Arabidopsis thaliana CYP71A16, Cytochrome P450 71A16

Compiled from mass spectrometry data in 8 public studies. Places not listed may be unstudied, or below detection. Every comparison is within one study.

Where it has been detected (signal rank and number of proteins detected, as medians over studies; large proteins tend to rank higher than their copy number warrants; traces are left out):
* root	#2000 of 6600 (5 studies, 350 to 2100)

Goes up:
* jasmonic acid vs control medium, in chromatin-enriched fraction of 5-day-old etiolated Arabidopsis thaliana al6 mutant seedling shoots: quantified only in al6 JA (n=3)
* lon1-1 mutant vs wild type Col-0, in 8-day-old dark-grown seedlings of Arabidopsis thaliana: 2.8-fold (n=3)
* nitrogen starvation vs control with nitrogen, in Arabidopsis thaliana Col-0 plants: 2-fold (n=4)
* nitrogen starvation vs control with nitrogen, in atg5 knockout, in Arabidopsis thaliana plants: 2-fold (n=4)

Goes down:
* carbon starvation vs control with carbon, in atg8 nine-gene mutant, in Arabidopsis thaliana plants: 2-fold (n=4)